Gspt2 – G1 to S phase transition 2 in Rattus norvegicus

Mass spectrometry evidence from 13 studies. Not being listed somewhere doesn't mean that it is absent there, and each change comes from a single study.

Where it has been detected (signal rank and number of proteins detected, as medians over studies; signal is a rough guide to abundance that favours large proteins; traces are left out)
• PC12 cells — no. 1100 of 3600 (1 study)
• bone marrow mesenchymal stromal cells — no. 1900 of 7300 (1 study)
• INS-1E cells — no. 2300 of 10000 (1 study)
• heart — no. 2100 of 5500 (2 studies, 1700 to 2400)
• hippocampus — no. 3000 of 8500 (2 studies, 2500 to 3500)
• frontal cortex — no. 3100 of 6700 (1 study)
• spinal cord — no. 3600 of 6900 (2 studies, 2800 to 4500)
• heart primordium — no. 4200 of 7200 (1 study)
• neurointermediate lobe of pituitary — no. 4300 of 7400 (2 studies, 3900 to 4800)
• primitive heart tube — no. 4600 of 7100 (1 study)

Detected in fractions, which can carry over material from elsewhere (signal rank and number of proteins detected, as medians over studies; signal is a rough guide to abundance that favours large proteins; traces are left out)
• INS-1E cells, cytoplasm — no. 980 of 6800 (1 study)

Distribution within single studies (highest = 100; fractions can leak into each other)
• fractions of INS-1E cells: cytoplasm 100, whole 25, nucleus 2, membranes 1

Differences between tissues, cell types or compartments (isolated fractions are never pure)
• cytoplasm vs total lysate [Rattus norvegicus INS-1E cells]: 2.9-fold higher (n=3)
• membrane fraction vs total lysate [Rattus norvegicus INS-1E cells]: 25-fold lower (n=3)
• nucleus vs total lysate [Rattus norvegicus INS-1E cells]: 11-fold lower (n=3)